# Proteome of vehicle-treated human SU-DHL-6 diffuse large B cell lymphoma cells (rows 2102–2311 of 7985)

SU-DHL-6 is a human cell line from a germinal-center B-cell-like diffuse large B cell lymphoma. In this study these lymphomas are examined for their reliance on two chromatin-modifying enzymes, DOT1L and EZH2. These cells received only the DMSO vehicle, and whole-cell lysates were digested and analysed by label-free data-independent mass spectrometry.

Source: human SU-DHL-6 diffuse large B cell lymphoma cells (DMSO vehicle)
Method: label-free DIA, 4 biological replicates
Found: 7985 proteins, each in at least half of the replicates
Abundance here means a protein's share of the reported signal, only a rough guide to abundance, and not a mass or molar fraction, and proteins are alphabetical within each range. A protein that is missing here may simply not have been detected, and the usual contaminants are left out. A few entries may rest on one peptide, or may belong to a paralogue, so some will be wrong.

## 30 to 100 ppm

| Gene name | Protein name |
| --- | --- |
| ABCF3 | ATP-binding cassette sub-family F member 3 |
| ACAA1 | 3-ketoacyl-CoA thiolase, peroxisomal |
| ADISSP | Adipose-secreted signaling protein |
| ADPGK | ADP-dependent glucokinase |
| AK3 | GTP:AMP phosphotransferase AK3, mitochondrial |
| ALKBH5 | RNA demethylase ALKBH5 |
| AP1S1 | AP-1 complex subunit sigma-1A |
| APOBEC3B | DNA dC->dU-editing enzyme APOBEC-3B |
| ASF1A | Histone chaperone ASF1A |
| ATP6V1H | V-type proton ATPase subunit H |
| AUP1 | Lipid droplet-regulating VLDL assembly factor AUP1 |
| BCAS2 | Pre-mRNA-splicing factor SPF27 |
| BCKDHA | 2-oxoisovalerate dehydrogenase subunit alpha, mitochondrial |
| BICD2 | Protein bicaudal D homolog 2 |
| BOLA2 | BolA-like protein 2 |
| BOP1 | Ribosome biogenesis protein BOP1 |
| C19orf53 | Leydig cell tumor 10 kDa protein homolog |
| CCDC50 | Coiled-coil domain-containing protein 50 |
| CCDC51 | Mitochondrial potassium channel |
| CCZ1B/CCZ1 | Vacuolar fusion protein CCZ1 homolog B |
| CDAN1 | Codanin-1 |
| CDC23 | Cell division cycle protein 23 homolog |
| CDK4 | Cyclin-dependent kinase 4 |
| CETN2 | Centrin-2 |
| CFAP20 | Cilia- and flagella-associated protein 20 |
| CISD1 | CDGSH iron-sulfur domain-containing protein 1 |
| CLASP1 | CLIP-associating protein 1 |
| CLPX | ATP-dependent clpX-like chaperone, mitochondrial |
| CLTB | Clathrin light chain B |
| COPG2 | Coatomer subunit gamma-2 |
| COPZ1 | Coatomer subunit zeta-1 |
| CSTF2T | Cleavage stimulation factor subunit 2 tau variant |
| CSTF3 | Cleavage stimulation factor subunit 3 |
| CTDSPL2 | CTD small phosphatase-like protein 2 |
| CWC27 | Spliceosome-associated protein CWC27 homolog |
| CZIB | CXXC motif containing zinc binding protein |
| DAP3 | Small ribosomal subunit protein mS29 |
| DCP1A | mRNA-decapping enzyme 1A |
| DDI2 | Protein DDI1 homolog 2 |
| DGCR8 | Microprocessor complex subunit DGCR8 |
| DGKA | Diacylglycerol kinase alpha |
| DNAJA3 | DnaJ homolog subfamily A member 3, mitochondrial |
| DPP9 | Dipeptidyl peptidase 9 |
| DUX3 | Putative double homeobox protein 3 |
| EEA1 | Early endosome antigen 1 |
| EIF2AK2 | Interferon-induced, double-stranded RNA-activated protein kinase |
| ELF1 | ETS-related transcription factor Elf-1 |
| ELP3 | Elongator complex protein 3 |
| FAHD1 | Oxaloacetate tautomerase FAHD1, mitochondrial |
| FOXK1 | Forkhead box protein K1 |
| GALNT7 | N-acetylgalactosaminyltransferase 7 |
| GAS7 | Growth arrest-specific protein 7 |
| GBP1 | Guanylate-binding protein 1 |
| GET3 | ATPase GET3 |
| GINS3 | DNA replication complex GINS protein PSF3 |
| GINS4 | DNA replication complex GINS protein SLD5 |
| GOLGB1 | Golgin subfamily B member 1 |
| GPATCH11 | G patch domain-containing protein 11 |
| GPKOW | G-patch domain and KOW motifs-containing protein |
| GPX1 | Glutathione peroxidase 1 |
| GTF2E1 | General transcription factor IIE subunit 1 |
| GUK1 | Guanylate kinase |
| HCCS | Holocytochrome c-type synthase |
| HLTF | Helicase-like transcription factor |
| HMGN2 | Non-histone chromosomal protein HMG-17 |
| HS2ST1 | Heparan sulfate 2-O-sulfotransferase 1 |
| HVCN1 | Voltage-gated hydrogen channel 1 |
| IARS2 | Isoleucine--tRNA ligase, mitochondrial |
| ING5 | Inhibitor of growth protein 5 |
| INTS1 | Integrator complex subunit 1 |
| IPO11 | Importin-11 |
| ISOC1 | Isochorismatase domain-containing protein 1 |
| IWS1 | Protein IWS1 homolog |
| JAK1 | Tyrosine-protein kinase JAK1 |
| KEAP1 | Kelch-like ECH-associated protein 1 |
| KPNA3 | Importin subunit alpha-4 |
| KRR1 | KRR1 small subunit processome component homolog |
| LAMTOR3 | Ragulator complex protein LAMTOR3 |
| LETM1 | Mitochondrial proton/calcium exchanger protein |
| LGALS9 | Galectin-9 |
| LIMA1 | LIM domain and actin-binding protein 1 |
| LRIG1 | Leucine-rich repeats and immunoglobulin-like domains protein 1 |
| LRRC40 | Leucine-rich repeat-containing protein 40 |
| LSS | Lanosterol synthase |
| MAP1S | Microtubule-associated protein 1S |
| MAP4K4 | Mitogen-activated protein kinase kinase kinase kinase 4 |
| MAPK14 | Mitogen-activated protein kinase 14 |
| MCU | Calcium uniporter protein, mitochondrial |
| MICOS10 | MICOS complex subunit MIC10 |
| MMS19 | MMS19 nucleotide excision repair protein homolog |
| MPZL1 | Myelin protein zero-like protein 1 |
| MRPL1 | Large ribosomal subunit protein uL1m |
| MRPL14 | Large ribosomal subunit protein uL14m |
| MRPL22 | Large ribosomal subunit protein uL22m |
| MRPL30 | Large ribosomal subunit protein uL30m |
| MRPL34 | Large ribosomal subunit protein bL34m |
| MRPL47 | Large ribosomal subunit protein uL29m |
| MRPS14 | Small ribosomal subunit protein uS14m |
| MRPS16 | Small ribosomal subunit protein bS16m |
| MRPS27 | Small ribosomal subunit protein mS27 |
| MRPS30 | Large ribosomal subunit protein mL65 |
| MRPS5 | Small ribosomal subunit protein uS5m |
| MRPS6 | Small ribosomal subunit protein bS6m |
| MT-CO3 | Cytochrome c oxidase subunit 3 |
| MTOR | Serine/threonine-protein kinase mTOR |
| MYG1 | MYG1 exonuclease |
| NACC1 | Nucleus accumbens-associated protein 1 |
| NAGK | N-acetyl-D-glucosamine kinase |
| NDC80 | Kinetochore protein NDC80 homolog |
| NDUFA4 | Cytochrome c oxidase subunit NDUFA4 |
| NDUFA8 | NADH dehydrogenase [ubiquinone] 1 alpha subcomplex subunit 8 |
| NDUFC2 | NADH dehydrogenase [ubiquinone] 1 subunit C2 |
| NEMP1 | Nuclear envelope integral membrane protein 1 |
| NKRF | NF-kappa-B-repressing factor |
| NMD3 | 60S ribosomal export protein NMD3 |
| NOC3L | Nucleolar complex protein 3 homolog |
| NOL7 | U3 small nucleolar RNA-associated protein NOL7 |
| NOP16 | Nucleolar protein 16 |
| NOP53 | Ribosome biogenesis protein NOP53 |
| NUDCD1 | NudC domain-containing protein 1 |
| NUP133 | Nuclear pore complex protein Nup133 |
| NUP160 | Nuclear pore complex protein Nup160 |
| NUP214 | Nuclear pore complex protein Nup214 |
| NUP37 | Nucleoporin Nup37 |
| NUP43 | Nucleoporin Nup43 |
| OARD1 | ADP-ribose glycohydrolase OARD1 |
| OPTN | Optineurin |
| PAAF1 | Proteasomal ATPase-associated factor 1 |
| PAM16 | Mitochondrial import inner membrane translocase subunit TIM16 |
| PARN | Poly(A)-specific ribonuclease PARN |
| PDCD11 | Protein RRP5 homolog |
| PDCD4 | Programmed cell death protein 4 |
| PGLS | 6-phosphogluconolactonase |
| PHAX | Phosphorylated adapter RNA export protein |
| PIK3C3 | Phosphatidylinositol 3-kinase catalytic subunit type 3 |
| PIK3R1 | Phosphatidylinositol 3-kinase regulatory subunit alpha |
| POLR1A | DNA-directed RNA polymerase I subunit RPA1 |
| POLR1F | DNA-directed RNA polymerase I subunit RPA43 |
| POLR2K | DNA-directed RNA polymerases I, II, and III subunit RPABC4 |
| POR | NADPH--cytochrome P450 reductase |
| PPP1R10 | Serine/threonine-protein phosphatase 1 regulatory subunit 10 |
| PPWD1 | Peptidylprolyl isomerase domain and WD repeat-containing protein 1 |
| PRKCI | Protein kinase C iota type |
| PSAP | Prosaposin |
| PTP4A1 | Protein tyrosine phosphatase type IVA 1 |
| PYCARD | Apoptosis-associated speck-like protein containing a CARD |
| RAB13 | Ras-related protein Rab-13 |
| RAB5A | Ras-related protein Rab-5A |
| RANBP3 | Ran-binding protein 3 |
| RBBP6 | E3 ubiquitin-protein ligase RBBP6 |
| RBM10 | RNA-binding protein 10 |
| RBM34 | RNA-binding protein 34 |
| RBM6 | RNA-binding protein 6 |
| RDH11 | Retinol dehydrogenase 11 |
| RNF2 | E3 ubiquitin-protein ligase RING2 |
| RNF213 | E3 ubiquitin-protein ligase RNF213 |
| RNMT | mRNA cap guanine-N(7) methyltransferase |
| SAAL1 | Protein SAAL1 |
| SAR1B | Small COPII coat GTPase SAR1B |
| SART1 | U4/U6.U5 tri-snRNP-associated protein 1 |
| SCAMP1 | Secretory carrier-associated membrane protein 1 |
| SCARB1 | Scavenger receptor class B member 1 |
| SCRIB | Protein scribble homolog |
| SDAD1 | Protein SDA1 homolog |
| SDC1 | Syndecan-1 |
| SEH1L | Nucleoporin SEH1 |
| SETD7 | Histone-lysine N-methyltransferase SETD7 |
| SGO1 | Shugoshin 1 |
| SLC19A1 | Reduced folate transporter |
| SLC25A10 | Mitochondrial dicarboxylate carrier |
| SLC25A19 | Mitochondrial thiamine pyrophosphate carrier |
| SLC35B1 | Solute carrier family 35 member B1 |
| SLFN11 | Schlafen family member 11 |
| SMAD1 | Mothers against decapentaplegic homolog 1 |
| SMARCD2 | SWI/SNF-related matrix-associated actin-dependent regulator of chromatin subfamily D member 2 |
| SNF8 | Vacuolar-sorting protein SNF8 |
| SNX27 | Sorting nexin-27 |
| STK26 | Serine/threonine-protein kinase 26 |
| STXBP2 | Syntaxin-binding protein 2 |
| SURF4 | Surfeit locus protein 4 |
| TARS2 | Threonine--tRNA ligase, mitochondrial |
| TBC1D5 | TBC1 domain family member 5 |
| THAP12 | 52 kDa repressor of the inhibitor of the protein kinase |
| THOC1 | THO complex subunit 1 |
| TIGAR | Fructose-2,6-bisphosphatase TIGAR |
| TIMM10 | Mitochondrial import inner membrane translocase subunit Tim10 |
| TM9SF2 | Transmembrane 9 superfamily member 2 |
| TMA16 | Translation machinery-associated protein 16 |
| TMEM97 | Sigma intracellular receptor 2 |
| TOR1AIP1 | Torsin-1A-interacting protein 1 |
| TP53INP2 | Tumor protein p53-inducible nuclear protein 2 |
| TPX2 | Targeting protein for Xklp2 |
| TUBGCP4 | Gamma-tubulin complex component 4 |
| UBA3 | NEDD8-activating enzyme E1 catalytic subunit |
| UBA5 | Ubiquitin-like modifier-activating enzyme 5 |
| UBAP2 | Ubiquitin-associated protein 2 |
| UBE3A | Ubiquitin-protein ligase E3A |
| UCK2 | Uridine-cytidine kinase 2 |
| UFD1 | Ubiquitin recognition factor in ER-associated degradation protein 1 |
| UXS1 | UDP-glucuronic acid decarboxylase 1 |
| VAMP7 | Vesicle-associated membrane protein 7 |
| VPS53 | Vacuolar protein sorting-associated protein 53 homolog |
| VTI1A | Vesicle transport through interaction with t-SNAREs homolog 1A |
| WDR33 | pre-mRNA 3' end processing protein WDR33 |
| XRCC1 | DNA repair protein XRCC1 |
| ZC3H13 | Zinc finger CCCH domain-containing protein 13 |
| ZDHHC20 | Palmitoyltransferase ZDHHC20 |
| ZMAT2 | Zinc finger matrin-type protein 2 |
| ZNF787 | Zinc finger protein 787 |
| ZW10 | Centromere/kinetochore protein zw10 homolog |